# Nubp2 Cytosolic Fe-S cluster assembly factor Nubp2 homolog, Drosophila melanogaster

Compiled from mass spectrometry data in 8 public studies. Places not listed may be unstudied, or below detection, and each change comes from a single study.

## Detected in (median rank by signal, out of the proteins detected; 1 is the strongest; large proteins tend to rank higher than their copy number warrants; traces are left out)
preblastoderm embryo extract: no. 1100 of 2500 (1 study)
S2R+ cells: no. 1700 of 4200 (1 study)
head: no. 2800 of 5800 (2 studies, 2400 to 3200)
testis: no. 3300 of 5700 (1 study)
prepupa: no. 3700 of 6900 (1 study)

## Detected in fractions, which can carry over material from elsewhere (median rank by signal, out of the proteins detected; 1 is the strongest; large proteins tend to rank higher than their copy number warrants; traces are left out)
Kc167 cells, nucleus: no. 1000 of 3600 (1 study)

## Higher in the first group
wing imaginal discs of third-instar larvae of Drosophila melanogaster | RpS3 heterozygous mutant vs wild type | 2.6x (n=3)

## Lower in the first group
wing imaginal discs of third-instar larvae of Drosophila melanogaster | additional heterozygous Xrp1 M2-73 mutation vs RpS3 heterozygous mutant alone | 1.8x (n=3)